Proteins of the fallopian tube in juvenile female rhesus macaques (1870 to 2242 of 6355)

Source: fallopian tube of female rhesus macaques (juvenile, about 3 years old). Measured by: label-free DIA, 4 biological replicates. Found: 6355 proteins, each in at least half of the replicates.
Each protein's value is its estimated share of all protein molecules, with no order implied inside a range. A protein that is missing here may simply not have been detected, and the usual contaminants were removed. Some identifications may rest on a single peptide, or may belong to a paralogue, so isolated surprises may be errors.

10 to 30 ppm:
id,name
A0A0B4J1D0,
A0A0H4LDP9,Immunglobulin light chain variable region
A0A0H4LFN4,Immunglobulin light chain variable region
A0A0H4LJN0,Immunglobulin light chain variable region
A0A0H4LVA9,Immunglobulin light chain variable region
A0A1D5Q1E8,
A0A1D5Q3W5,
A0A1D5Q3Y4,
A0A1D5Q6N4,
A0A1D5Q8U3,
A0A1D5QAC7,
A0A1D5QBF5,
A0A1D5QC65,
A0A1D5QCP1,
A0A1D5QCQ2,
A0A1D5QEX4,
A0A1D5QF29,
A0A1D5QGG5,Uncharacterized protein
A0A1D5QGH4,Protein scribble homolog
A0A1D5QGZ9,
A0A1D5QHE9,
A0A1D5QIH7,
A0A1D5QJJ6,
A0A1D5QKS3,
A0A1D5QLD7,
A0A1D5QNY9,
A0A1D5QPW7,
A0A1D5QQ30,
A0A1D5QQ96,
A0A1D5QQL7,
A0A1D5QRG4,
A0A1D5QUF4,
A0A1D5R216,
A0A1D5R2C0,
A0A1D5R3E6,
A0A1D5R4B0,
A0A1D5R4E3,
A0A1D5R6H8,
A0A1D5R6M4,
A0A1D5R6V8,
A0A1D5R749,
A0A1D5R913,
A0A1D5RAS0,
A0A1D5RB13,
A0A1D5RDD4,
A0A1D5RG16,
A0A1D5RID5,
A0A1D5RIY4,
A0A1D5RJ58,
A0A1D5RJ86,
A0A1D5RKV9,
A0A1D5RL49,
A0A1I7Q468,
ABCE1,ATP-binding cassette sub-family E member 1
ABI1,Abl interactor 1
ACOT7,palmitoyl-CoA hydrolase
ACOT9,Acyl-CoA thioesterase 9
ACSF3,"Malonate--CoA ligase ACSF3, mitochondrial"
ACTR2,Actin-related protein 2
ADAR,Double-stranded RNA-specific adenosine deaminase
ADO,2-aminoethanethiol dioxygenase
AEBP1,Adipocyte enhancer-binding protein 1
AFM,Afamin
AGO1,Protein argonaute-1
AGPAT1,1-acyl-sn-glycerol-3-phosphate acyltransferase
AGPAT5,1-acyl-sn-glycerol-3-phosphate acyltransferase epsilon
ALDH16A1,Aldehyde dehydrogenase family 16 member A1
ALDH1A2,Aldehyde dehydrogenase 1 family member A2
ALDH3B1,Aldehyde dehydrogenase
AMPD2,AMP deaminase
AP1B1,AP complex subunit beta
AP1M1,AP-1 complex subunit mu-1
APEH,Acylamino-acid-releasing enzyme
APOA4,Apolipoprotein A-IV
APOC2,Apolipoprotein C-II
APOOL,MICOS complex subunit
AQR,RNA helicase aquarius
ARF3,peptidylprolyl isomerase
ARF6,ADP-ribosylation factor 6
ARHGAP17,Rho GTPase-activating protein 17
ARMC5,Armadillo repeat containing 5
ASPA,Aspartoacylase
ATAD3A,ATPase family AAA domain-containing protein 3B
ATG16L1,Autophagy-related protein 16-1
ATM,Serine-protein kinase ATM
ATP6V1B2,Vacuolar proton pump subunit B
ATXN3,ubiquitinyl hydrolase 1
BAG3,BAG family molecular chaperone regulator 3
BIN1,Bridging integrator 1
BRK1,Protein BRICK1
BTAF1,B-TFIID TATA-box binding protein associated factor 1
BZW1,Basic leucine zipper and W2 domains 1
C14H11orf68,Basophilic leukemia-expressed protein Bles03
CA1,Carbonic anhydrase
CAMK2D,calcium/calmodulin-dependent protein kinase
CAND2,Cullin associated and neddylation dissociated 2 (putative)
CASK,Peripheral plasma membrane protein CASK
CD2BP2,CD2 cytoplasmic tail binding protein 2
CDH13,Cadherin-13
CDH5,Cadherin-5
CELF2,CUGBP Elav-like family member 2
CFDP1,Craniofacial development protein 1
CFH,Complement factor H
CLINT1,Clathrin interactor 1
CNRIP1,CB1 cannabinoid receptor-interacting protein 1
COA4,Coiled-coil-helix-coiled-coil-helix domain-containing protein 8
COA6,Cytochrome c oxidase assembly factor 6 homolog
COPE,Coatomer subunit epsilon
COPS2,COP9 signalosome complex subunit 2
COPS3,COP9 signalosome complex subunit 3
COPS8,COP9 signalosome complex subunit 8
COQ3,"Ubiquinone biosynthesis O-methyltransferase, mitochondrial"
CPVL,Carboxypeptidase
CRELD1,protein disulfide-isomerase
CRYZ,Quinone oxidoreductase
CSTF2,Cleavage stimulation factor subunit 2
CTNNA3,Catenin alpha-3
CWC15,Spliceosome-associated protein CWC15 homolog
CYP27A1,Cytochrome P450 family 27 subfamily A member 1
DAG1,Dystroglycan 1
DCAF7,DDB1- and CUL4-associated factor 7
DCTN1,Dynactin subunit 1
DDX46,Probable ATP-dependent RNA helicase DDX46
DERA,Deoxyribose-phosphate aldolase
DGKD,Diacylglycerol kinase
DHDH,"Trans-1,2-dihydrobenzene-1,2-diol dehydrogenase"
DHX29,ATP-dependent RNA helicase DHX29
DNAJB11,DnaJ homolog subfamily B member 11
DPM1,Dolichol-phosphate mannosyltransferase subunit 1
DPP3,Dipeptidyl peptidase 3
DSC2,Desmocollin 2
DUSP3,Dual specificity protein phosphatase
DYNC1LI2,Dynein light intermediate chain
ECI2,Delta(3)-Delta(2)-enoyl-CoA isomerase
EFHB,EF-hand domain family member B
EGK_01003,Glycogen debranching enzyme
EGK_01260,RFX-type winged-helix domain-containing protein
EGK_01943,Nucleoside diphosphate kinase homolog 7
EGK_02313,Double-stranded RNA-binding protein Staufen homolog 1
EGK_02619,Heat shock protein family A (Hsp70) member 12B
EGK_02625,Mitochondrial antiviral-signaling protein
EGK_04544,Peptidyl-prolyl cis-trans isomerase
EGK_05469,Mannosyl-oligosaccharide glucosidase
EGK_07445,Uncharacterized protein
EGK_07760,"Frataxin, mitochondrial"
EGK_08045,Arachidonate 15-lipoxygenase
EGK_08987,Integrin beta
EGK_09586,Laminin subunit alpha-3
EGK_10078,Collagen alpha-3(V) chain
EGK_10517,"Cytochrome c oxidase subunit 7A1, mitochondrial"
EGK_11038,Leukocyte receptor cluster member 4
EGK_11564,Inter-alpha-trypsin inhibitor heavy chain 4
EGK_13616,General transcription factor II-I
EGK_14023,Nicotinamide phosphoribosyltransferase
EGK_14672,ATP-binding cassette sub-family F member 1
EGK_14912,Tubulin-specific chaperone C
EGK_15513,Afadin
EGK_17651,Pyruvate kinase
EGK_18432,Centrosomal protein 128
EGK_19091,Carbonic anhydrase
EGK_19801,RUN and FYVE domain-containing protein 2
EGK_20077,Caspase 7
EGK_20229,Arylsulfatase D
EIF2S2,Eukaryotic translation initiation factor 2 subunit 2
EIF3F,Eukaryotic translation initiation factor 3 subunit F
ELN,Elastin
ENDOD1,Endonuclease domain containing 1
EPS15L1,Epidermal growth factor receptor substrate 15-like 1
EPS8,Epidermal growth factor receptor kinase substrate 8
ERCC2,General transcription and DNA repair factor IIH helicase subunit XPD
ERGIC1,Endoplasmic reticulum-Golgi intermediate compartment protein
ERICH4,2-oxoisovalerate dehydrogenase subunit alpha
F6Q1W7,
F6QDT4,
F6QQW8,
F6QUD5,
F6R8C7,
F6RW81,
F6T624,
F6V6S9,
F6W1J6,
F6WCP0,
F6YRM1,
F6Z6Q9,
F7B2E3,
F7D7T3,
F7DWN8,Isochorismatase domain containing 2
F7F4V7,
F7FVD5,
F7G8J6,
F7GBP8,
F7GSC7,
F7GYA0,
F7H0J5,
F7H0R2,
F7HJI6,
F7HRI3,
F7HRV7,
F7HTP1,
FAHD1,"Oxaloacetate tautomerase FAHD1, mitochondrial"
FAM114A1,Family with sequence similarity 114 member A1
FAM98A,Family with sequence similarity 98 member A
FBP1,"Fructose-1,6-bisphosphatase 1"
FN3K,protein-ribulosamine 3-kinase
FOXJ2,Forkhead box J2
FUBP3,Far upstream element-binding protein 3
FZD7,Frizzled class receptor 7
G7MTQ3,
G7NGU1,
GALK2,N-acetylgalactosamine kinase
GAMT,Guanidinoacetate N-methyltransferase
GCDH,"Glutaryl-CoA dehydrogenase, mitochondrial"
GFUS,GDP-L-fucose synthase
GLB1,Beta-galactosidase
GMFG,Glia maturation factor
GMPPB,Mannose-1-phosphate guanylyltransferase catalytic subunit beta
GMPS,GMP synthase [glutamine-hydrolyzing]
GPHN,Gephyrin
GPS1,COP9 signalosome complex subunit 1
GRN,Progranulin
H1-1,"H1.1 linker histone, cluster member"
H9FPV3,
H9FSM7,
H9FXN8,
HMBS,Porphobilinogen deaminase
HMGCL,"Hydroxymethylglutaryl-CoA lyase, mitochondrial"
HSPA12A,Heat shock 70 kDa protein 12A
HSPB8,Heat shock protein beta-8
HSPH1,Heat shock protein 105 kDa
HTATIP2,Protein arginine N-methyltransferase 3
IDE,Insulin-degrading enzyme
IGF2BP2,Insulin-like growth factor 2 mRNA-binding protein 2
IGFBP2,Insulin-like growth factor-binding protein 2
IPO7,Importin 7
ITGAE,Nuclear cap-binding protein subunit 3
ITIH2,Inter-alpha-trypsin inhibitor heavy chain 2
ITIH5,Inter-alpha-trypsin inhibitor heavy chain H5 isoform 1
KHDRBS3,"KH RNA binding domain containing, signal transduction associated 3"
KNG1,Kininogen 1
KTN1,Kinectin isoform a
LARS,"Leucine--tRNA ligase, cytoplasmic"
LBR,Delta(14)-sterol reductase LBR
LCLAT1,Lysocardiolipin acyltransferase 1
LHPP,Phospholysine phosphohistidine inorganic pyrophosphate phosphatase
LNPK,Endoplasmic reticulum junction formation protein lunapark
LOC699924,pyrroline-5-carboxylate reductase
LOC722431,Peptidase S1 domain-containing protein
LRPAP1,LDL receptor related protein associated protein 1
LYPLA2,palmitoyl-protein hydrolase
MAP1S,Microtubule-associated protein 1S
MAP2,Microtubule-associated protein
MATN2,Matrilin-2
MEAF6,Chromatin modification-related protein MEAF6
MMUT,"Methylmalonyl-CoA mutase, mitochondrial"
MOCS2,Molybdopterin synthase sulfur carrier subunit
MRPS36,"28S ribosomal protein S36, mitochondrial"
MSLN,Mesothelin
MSRB3,L-methionine (R)-S-oxide reductase
MTA3,Metastasis associated 1 family member 3
MTCH1,Mitochondrial carrier homolog 1
MYG1,MYG1 exonuclease
MZT2B,Mitotic spindle organizing protein 2B
NAA15,"N-alpha-acetyltransferase 15, NatA auxiliary subunit"
NAXD,ATP-dependent (S)-NAD(P)H-hydrate dehydratase
NCSTN,Nicastrin
NDRG3,NDRG family member 3
NDUFB7,NADH dehydrogenase [ubiquinone] 1 beta subcomplex subunit 7
NDUFB8,"NADH dehydrogenase [ubiquinone] 1 beta subcomplex subunit 8, mitochondrial"
NEK9,Serine/threonine-protein kinase Nek9
NFYB,Nuclear transcription factor Y subunit beta
NR2F2,Nuclear receptor subfamily 2 group F member 2
NRDC,Nardilysin convertase
NRDE2,Nuclear exosome regulator NRDE2
NSDHL,"Sterol-4-alpha-carboxylate 3-dehydrogenase, decarboxylating"
NUBP1,Cytosolic Fe-S cluster assembly factor NUBP1
NUDT2,Bis(5'-nucleosyl)-tetraphosphatase [asymmetrical]
NXN,Nucleoredoxin
OCLN,Occludin
OPLAH,"5-oxoprolinase, ATP-hydrolysing"
OSTF1,Osteoclast-stimulating factor 1
OXSR1,Serine/threonine-protein kinase OSR1
PACSIN3,Protein kinase C and casein kinase substrate in neurons 3
PBLD,Phenazine biosynthesis-like domain-containing protein
PCCA,"Propionyl-CoA carboxylase alpha chain, mitochondrial"
PCNA,DNA sliding clamp PCNA
PDXK,Pyridoxal kinase
PEA15,Astrocytic phosphoprotein PEA-15
PECR,Peroxisomal trans-2-enoyl-CoA reductase
PGLYRP2,Peptidoglycan recognition protein 2
PGM3,Phosphoacetylglucosamine mutase
PGR,Progesterone receptor
PHYHD1,Phytanoyl-CoA dioxygenase domain-containing protein 1
PICALM,Phosphatidylinositol-binding clathrin assembly protein
PIN1,Peptidyl-prolyl cis-trans isomerase
PIP4K2B,1-phosphatidylinositol-5-phosphate 4-kinase
PLCB2,"1-phosphatidylinositol-4,5-bisphosphate phosphodiesterase beta-2"
PODN,Podocan
PPL,Periplakin
PPT1,Palmitoyl-protein thioesterase 1
PPWD1,Peptidylprolyl isomerase domain and WD repeat-containing protein 1
PREB,Prolactin regulatory element-binding protein
PRKAA1,5'-AMP-activated protein kinase catalytic subunit alpha-1
PRKG1,cGMP-dependent protein kinase
PRPF40A,Pre-mRNA-processing factor 40 homolog A
PRPS1,Ribose-phosphate pyrophosphokinase 1
PRXL2A,Peroxiredoxin-like 2A
PSMC6,26S proteasome regulatory subunit 10B
PSMD3,26S proteasome non-ATPase regulatory subunit 3
PTPN11,Tyrosine-protein phosphatase non-receptor type
PTPN23,Tyrosine-protein phosphatase non-receptor type 23
QARS1,Glutamine--tRNA ligase
QNG1,Queuosine 5'-phosphate N-glycosylase/hydrolase
RAB3D,Ras-related protein Rab-3
RAI14,Retinoic acid induced 14
RALA,small monomeric GTPase
RALB,small monomeric GTPase
RBM10,RNA binding motif protein 10
RBM25,RNA-binding protein 25
RECQL,ATP-dependent DNA helicase
REEP5,Receptor expression-enhancing protein
RPRD1B,Regulation of nuclear pre-mRNA domain-containing protein
SAFB,Scaffold attachment factor B
SAP130,Sin3A associated protein 130
SART3,"Spliceosome associated factor 3, U4/U6 recycling protein"
SF3B4,Splicing factor 3B subunit 4
SFXN3,Sidoreflexin
SGCE,Epsilon-sarcoglycan
SLC25A1,"Tricarboxylate transport protein, mitochondrial"
SLC2A4,"Solute carrier family 2, facilitated glucose transporter member 4"
SMARCA2,"SWI/SNF related, matrix associated, actin dependent regulator of chromatin, subfamily a, member 2"
SMC3,Structural maintenance of chromosomes protein
SNAP23,Synaptosomal-associated protein
SNW1,SNW domain-containing protein 1
SNX6,Sorting nexin
SREK1,Splicing regulatory glutamic acid and lysine rich protein 1
SRP68,Signal recognition particle subunit SRP68
STT3B,Dolichyl-diphosphooligosaccharide--protein glycosyltransferase subunit STT3B
STUB1,E3 ubiquitin-protein ligase CHIP
STXBP1,Syntaxin-binding protein 1
SUGT1,Protein SGT1 homolog
SUN1,Sad1 and UNC84 domain containing 1
TBCK,TBC1 domain containing kinase
TCERG1,Transcription elongation regulator 1
TCOF1,Treacle ribosome biosis factor 1
THOP1,Thimet oligopeptidase
TIA1,TIA1 cytotoxic granule associated RNA binding protein
TIMM10,Mitochondrial import inner membrane translocase subunit
TM9SF2,Transmembrane 9 superfamily member
TMEM198,Transmembrane protein 198
TMEM97,Transmembrane protein 97
TMX4,Thioredoxin related transmembrane protein 4
TNS2,Tensin-2
TOM1,Target of myb1 membrane trafficking protein
TRAPPC3,Trafficking protein particle complex subunit
TRNT1,"CCA tRNA nucleotidyltransferase 1, mitochondrial"
TSC22D1,TSC22 domain family protein 1
U2SURP,U2 snRNP-associated SURP motif-containing protein
UBA6,Ubiquitin-like modifier-activating enzyme 6
UBFD1,Ubiquitin domain-containing protein UBFD1
UBLCP1,Ubiquitin-like domain-containing CTD phosphatase 1
UBQLN4,Ubiquilin-4
UFD1,Ubiquitin recognition factor in ER associated degradation 1
UFL1,E3 UFM1-protein ligase 1
UFM1,Ubiquitin-fold modifier 1
UGGT1,UDP-glucose ceramide glucosyltransferase-like 1
UNC13B,Unc-13 homolog B
UPF1,Regulator of nonsense transcripts 1
UROD,Uroporphyrinogen decarboxylase
USP14,Ubiquitin carboxyl-terminal hydrolase
UTRN,Utrophin
VPS24,Charged multivesicular body protein 3 isoform 1
VPS4B,vesicle-fusing ATPase
YLPM1,YLP motif-containing protein 1